## KHK – Ketohexokinase, Homo sapiens

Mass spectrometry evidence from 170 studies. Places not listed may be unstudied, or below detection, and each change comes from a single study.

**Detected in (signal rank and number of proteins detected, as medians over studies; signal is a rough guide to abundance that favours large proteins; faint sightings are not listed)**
- kidney tubulointerstitium [#280 of 6800 (1 study)]
- hepatocytes [#210 of 3500 (7 studies, 110 to 540)]
- primary hepatocytes [#250 of 4900 (3 studies, 130 to 290)]
- liver [#260 of 4700 (20 studies, middle half 150 to 330)]
- jejunal enterocytes [#310 of 6200 (1 study)]
- kidney [#200 of 2500 (9 studies, middle half 150 to 240)]
- kidney cortex [#350 of 6200 (1 study)]
- jejunal mucosa [#400 of 6400 (1 study)]
- hepatocyte spheroids [#290 of 3200 (3 studies, 200 to 430)]
- tubulointerstitium [#220 of 1300 (1 study)]
- metastatic pancreatic ductal adenocarcinoma tumor [#580 of 7000 (1 study)]
- 2-cell embryo [#590 of 6100 (1 study)]
- kidney tubules [#600 of 5000 (1 study)]
- germinal vesicle oocytes [#670 of 6000 (1 study)]
- HepaRG cells [#450 of 2200 (3 studies, 370 to 720)]
- ileal surface epithelium [#350 of 1100 (1 study)]
- ileum [#660 of 3500 (1 study)]
- small intestine epithelium [#350 of 890 (1 study)]
- bile [#540 of 2000 (2 studies, 400 to 690)]
- duodenum [#480 of 1300 (2 studies, 400 to 550)]
- terminal ileum [#510 of 1500 (1 study)]
- glomeruli [#900 of 4000 (2 studies, 870 to 930)]
- liver spheroids [#890 of 3700 (2 studies, 820 to 960)]
- blood [#460 of 950 (1 study)]
- glomerulus [#670 of 1800 (4 studies, 380 to 1000)]
- blastocyst [#1200 of 5800 (1 study)]
- urine [#870 of 2100 (6 studies, 260 to 1000)]
- mammary xenograft tumor (Homo sapiens with Mus musculus) [#1700 of 8100 (1 study)]
- intestine [#1100 of 2400 (2 studies, 500 to 1700)]
- oocytes [#1100 of 1900 (1 study)]
- SW1463 cells [#2500 of 8600 (1 study)]
- VL-17A cells [#2200 of 6100 (1 study)]
- intestinal organoid monolayers (Homo sapiens with microbial community) [#2300 of 6300 (1 study)]
- HEL cells [#2200 of 5500 (1 study)]
- choroid plexus organoids [#2400 of 6300 (1 study)]
- Merkel cell carcinoma xenograft tumor (Homo sapiens with Mus musculus) [#3100 of 11000 (1 study)]
- HepAD38 cells [#2000 of 4400 (1 study)]
- liver metastasis [#2600 of 7000 (1 study)]
- C3A cells [#1900 of 3400 (1 study)]
- LS1034 cells [#3000 of 7900 (1 study)]
- jejunal enteroids [#2900 of 6700 (1 study)]
- LNCaP AI cells [#3000 of 6700 (1 study)]
- colorectal cancer organoids [#3000 of 6400 (1 study)]
- A549 cells (Homo sapiens with Influenza A virus) [#3500 of 8600 (1 study)]
- HepG2 cells [#3200 of 7000 (14 studies, middle half 2100 to 3800)]
- KCNR cells [#3800 of 8700 (1 study)]
- Ramos cells [#3400 of 6700 (2 studies, 2400 to 4400)]
- A673 cells [#3400 of 6300 (1 study)]
- A549 cells [#3800 of 7600 (4 studies, 2400 to 6500)]
- NCI-H2030 cells [#3900 of 7900 (1 study)]
- Caco-2 cells [#3200 of 5200 (1 study)]
- SW620 cells [#4000 of 7900 (1 study)]
- MM.1S cells [#3800 of 6800 (2 studies, 3600 to 3900)]
- MAST109 cells [#4400 of 8700 (1 study)]
- MCF7 cells [#4300 of 7900 (6 studies, 2300 to 5100)]
- lymphoma cell lines [#4700 of 9100 (1 study)]
- SH-SY5Y cells [#4600 of 8600 (2 studies, 4000 to 5200)]
- transplanted colon organoids [#4100 of 6700 (1 study)]
- HEK293T cells [#4500 of 7900 (2 studies, 4400 to 4700)]
- A549 cells (Homo sapiens with Simian adenovirus Y25 with Severe acute respiratory syndrome coronavirus 2) [#4100 of 6400 (1 study)]
- HEK293 cells [#5100 of 9800 (2 studies, 4500 to 5700)]
- iPSC-derived microglia [#4100 of 6500 (1 study)]
- prefrontal cortex [#4800 of 8500 (1 study)]
- Mast97 cells [#4900 of 8700 (1 study)]
- SW480 cells [#4900 of 8500 (3 studies, 3400 to 6300)]
- enteroids [#4300 of 6300 (1 study)]
- K562 cells [#4700 of 7500 (5 studies, 3400 to 5000)]
- NALM-6 cells [#5000 of 8100 (1 study)]
- colon organoids [#4800 of 7500 (1 study)]
- A431 cells [#5000 of 7900 (1 study)]
- colorectal tumor [#5000 of 8000 (2 studies, 3900 to 6100)]
- EBC-1 cells [#4700 of 7100 (1 study)]
- HAP1 cells [#5100 of 8300 (2 studies, 4400 to 5900)]
- SK-MEL-147 cells [#5000 of 8000 (1 study)]
- Jurkat cells [#5200 of 8300 (2 studies, 4100 to 6200)]
- MDA-MB-468 cells [#4700 of 6700 (1 study)]
- 1321N1 cells [#6000 of 11000 (1 study)]
- white matter [#4800 of 6900 (1 study)]
- H441 cells [#5000 of 7600 (1 study)]
- DLD-1 cells [#5700 of 9300 (2 studies, 4700 to 6600)]
- SK-MEL-2 cells [#5300 of 8000 (1 study)]
- BLM cells [#5300 of 7700 (1 study)]
- LS180 cells [#6300 of 11000 (1 study)]
- lung [#6100 of 9800 (2 studies, 5000 to 7100)]
- prostate cancer cells [#6400 of 9600 (1 study)]
- Huh7 cells [#7500 of 11000 (1 study)]

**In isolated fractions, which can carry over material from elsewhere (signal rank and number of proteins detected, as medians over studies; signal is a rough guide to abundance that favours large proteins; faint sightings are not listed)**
- kidney tubulointerstitium, extracellular matrix-enriched fraction [#160 of 1500 (1 study)]
- liver, S9 fraction [#140 of 850 (1 study)]
- liver, RIPA-insoluble fraction [#200 of 1600 (1 study)]
- primary hepatocytes, culture medium [#160 of 870 (1 study)]
- liver, RIPA-soluble fraction [#270 of 2200 (1 study)]
- urine, extracellular vesicles [#350 of 2200 (4 studies, 240 to 420)]
- LS1034 cells, culture medium [#590 of 5700 (1 study)]
- glomerulus, cellular fraction [#420 of 2300 (1 study)]
- liver, low-speed pellet [#560 of 3600 (1 study)]
- liver, microsomes [#600 of 3800 (1 study)]
- SW480 cells, culture medium [#1100 of 5100 (1 study)]

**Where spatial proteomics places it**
- cytosol [HEK293 cells]

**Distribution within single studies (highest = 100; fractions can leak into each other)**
- bone cancer cell lines 100, large intestine cancer cell lines 71, autonomic ganglia cancer cell lines 57, haematopoietic and lymphoid cancer cell lines 55, down to upper aerodigestive tract cancer cell lines 16
- LCC2 cells 100, HCC1954 cells 68, SK-BR-3 cells 64, MCF7 cells 60, down to HCC1569 cells 34
- HCC1143 cells 100, MCF7 cells 70, BT-20 cells 53, HCC1419 cells 34, down to T47D cells 23
- MDA-MB-453 cells 100, MDA-MB-468 cells 45, HCC2157 cells 43, SUM185PE cells 37, down to BT-549 cells 16
- hepatocytes 100, Kupffer cells 1
- COG-LL-394h cells 100, NALL-1 cells 68, MHH-CALL-3 cells 64, LC4-1 cells 56, down to HPB-ALL cells 19
- HuH-1 cells 100, HepG2 cells 56, PLC/PRF/5 cells 40, Hep3B cells 10, down to HuH-6 cells 3
- NCI-H2030 cells 100, MCF7 cells 89, Jurkat cells 76, SK-MEL-147 cells 55, down to BLM cells 40
- HuH-1 cells 100, HepG2 cells 56, PLC/PRF/5 cells 39, Hep3B cells 10, down to Huh-6 cells 3

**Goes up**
- gefitinib-resistant HCC827/GR vs parental HCC827 [human HCC827 lung adenocarcinoma cells]: quantified only in GR resistant (n=3)
- basal-out suspension culture vs Matrigel culture, both in differentiation medium for 6 days [human jejunal enteroids derived from adult stem cells]: 1.6-fold (n=4)
- apical-out suspension culture vs Matrigel culture, both in differentiation medium for 6 days [human jejunal enteroids derived from adult stem cells]: 5.3-fold (n=4)
- hepatocellular carcinoma vs intrahepatic cholangiocarcinoma on normal liver [fresh-frozen tumour tissue from patients with liver or bile duct cancers]: 11-fold (n=6)
- day 8 vs day 0 of neuronal induction, 2D culture [human ReNcell neural stem cells differentiated into neurons]: 1.7-fold (n=2)
- day 18 vs day 0 of neuronal induction, 2D culture [human ReNcell neural stem cells differentiated into neurons]: 2.6-fold (n=2)
- day 8 vs day 0 of neuronal induction, 3D culture [human ReNcell neural stem cells differentiated into neurons]: 2.2-fold (n=2)

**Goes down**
- covalent PIN1 inhibitor CL41 vs DMSO [cultured human cells]: 1.3-fold (n=2)
- FBL knockdown vs scrambled control, 48 h [cultured human cells]: 1.4-fold (n=3)
- chronic heat stress 39 °C for 1 day vs 37 °C, wild type [human HEK293T cells]: 1.9-fold (n=3)
- chronic heat stress 39 °C for 4 days vs 37 °C, wild type [human HEK293T cells]: 2.1-fold (n=3)
- chronic heat stress 39 °C for 4 days vs 37 °C, Hsp90α knockout [human HEK293T cells]: 2.2-fold (n=3)
- chronic heat stress 39 °C for 4 days vs 37 °C, Hsp90β knockout [human HEK293T cells]: 2.7-fold (n=3)
- high-dose deoxynivalenol vs DMSO vehicle [differentiated human HepaRG hepatocyte-like cells]: 2-fold (n=4)
- imatinib-resistant ImR vs parental K562, both drug-free [human K562 chronic myeloid leukemia cells and their imatinib-resistant derivative ImR]: 1.5-fold (n=4)
- chromophobe renal cell carcinoma tumour vs adjacent healthy kidney tissue [adjacent non-tumour kidney tissue from patients with chromophobe renal cell carcinoma]: 49-fold (n=10)
- T-cell-mediated rejection vs stable graft function control [formalin-fixed paraffin-embedded kidney transplant biopsies from patients]: 4-fold (n=5, technical repeats)
- polyomavirus BK nephropathy vs stable graft function control [formalin-fixed paraffin-embedded kidney transplant biopsies from patients]: 5.4-fold (n=5, technical repeats)
- hepatocellular carcinoma tumor vs adjacent non-tumor tissue [liver tissue from patients with hepatocellular carcinoma]: 3.6-fold (n=124)
- hepatocellular carcinoma tumor vs matched adjacent non-tumor tissue [liver tissue of hepatocellular carcinoma patients]: 2.3-fold (n=8)
- lymphocyte-rich hepatocellular carcinoma vs adjacent normal tissue [formalin-fixed paraffin-embedded liver tissue from patients with hepatocellular carcinoma]: 3.1-fold (n=13)
- hepatocellular carcinoma tumor vs adjacent non-tumorous liver [immune cell-depleted cell pellets (tumor, hepatocyte and stromal cells) from liver tissue of patients with hepatocellular carcinoma]: 3.7-fold (n=29)
- severe alcohol-related hepatitis vs healthy liver [RIPA-soluble protein fraction of human liver tissue]: 11-fold (n=11)
- alcohol-related cirrhosis vs healthy liver [RIPA-soluble protein fraction of human liver tissue]: 2.7-fold (n=11)
- severe alcohol-related hepatitis vs alcohol-related cirrhosis [RIPA-soluble protein fraction of human liver tissue]: 3.7-fold (n=12)
- severe alcohol-related hepatitis vs healthy liver [RIPA-insoluble protein fraction of human liver tissue]: 18-fold (n=11)
- severe alcohol-related hepatitis vs alcohol-related cirrhosis [RIPA-insoluble protein fraction of human liver tissue]: 5.9-fold (n=11)
- autoimmune hepatitis vs metabolic dysfunction-associated steatotic liver disease [liver tissue of adults]: 1.5-fold (n=15)
- tamoxifen-resistant (TAMR) vs parental, both serum-starved and unstimulated [human MCF7 breast cancer cells]: 2.1-fold (n=3)
- long-term estrogen-deprived (LTED) cells in their own estrogen-free medium vs parental cells in normal medium [human MCF7 breast cancer cells]: 2.6-fold (n=3)
- tamoxifen-resistant (TAMR) cells with 4-hydroxytamoxifen vs parental cells in normal medium [human MCF7 breast cancer cells]: 2.3-fold (n=3)
- long-term estrogen deprivation vs parental regular medium [human MCF7 breast cancer cells]: 2.1-fold (n=3)
- palbociclib (7 days) vs DMSO, in serum-containing medium [human MDA-MB-231 breast cancer cells]: 1.6-fold (n=2)
- palbociclib (7 days) vs DMSO, serum-free medium for the last 24 h [human MDA-MB-231 breast cancer cells]: 1.7-fold (n=3)
- palbociclib (7 days) vs DMSO [serum-free culture medium of human MDA-MB-231 breast cancer cells]: 1.3-fold (n=3)
- differentiation for 10 days vs undifferentiated, wild type [human SH-SY5Y neuroblastoma cells]: 2.4-fold (n=3)
- SW620 vs SW480 cells [human SW620 colorectal adenocarcinoma cells vs human SW480 colorectal adenocarcinoma cells]: 1.5-fold (n=3)
- CKD stage 5 vs CKD stage 1 [urine of adult people]: 5-fold (n=9)
- TA shRNA knockdown vs wild type (10 days) [human WaGa Merkel cell carcinoma cells]: 1.7-fold (n=3)

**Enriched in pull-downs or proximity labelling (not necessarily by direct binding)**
- His-KHK-A pull-down vs empty vector pull-down, no fructose [Ni-NTA pull-downs from human MCF-7 cells transfected with empty vector, His-KHK-A or His-KHK-C]: quantified only in KHK-A (n=3)
- His-KHK-A pull-down vs empty vector pull-down, no fructose [Ni-NTA pull-downs from human MDA-MB-231 cells transfected with empty vector, His-KHK-A or His-KHK-C]: 2800-fold (n=3)
- His-KHK-A pull-down vs empty vector pull-down, both with 5 mM fructose [Ni-NTA pull-downs from human MDA-MB-231 cells transfected with empty vector, His-KHK-A or His-KHK-C]: quantified only in KHK-A + fructose (n=3)
- His-KHK-C pull-down vs empty vector pull-down, no fructose [Ni-NTA pull-downs from human MDA-MB-231 cells transfected with empty vector, His-KHK-A or His-KHK-C]: 2100-fold (n=3)
- His-KHK-C pull-down vs empty vector pull-down, both with 5 mM fructose [Ni-NTA pull-downs from human MDA-MB-231 cells transfected with empty vector, His-KHK-A or His-KHK-C]: quantified only in KHK-C + fructose (n=3)

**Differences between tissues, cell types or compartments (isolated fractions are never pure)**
- nucleus vs cytosol, resting cells [Homo sapiens CD4+ T cells]: 2.7-fold lower (n=3)
- membrane/organelle fraction vs cytosol, resting cells [Homo sapiens CD4+ T cells]: 2.2-fold lower (n=3)
- supermeres vs extracellular vesicle pellet, 2D culture [conditioned medium of human DiFi colorectal cancer cells]: quantified only in Supermere 2D (n=3)
- hepatic stellate cells vs hepatocytes [Homo sapiens]: quantified only in Hepatocytes (n=3)
- HepG2 cells vs PH5CH hepatocytes [Homo sapiens]: quantified only in HepG2 (n=3)
- liver sinusoidal endothelial cells vs hepatocytes [Homo sapiens]: quantified only in Hepatocytes (n=3)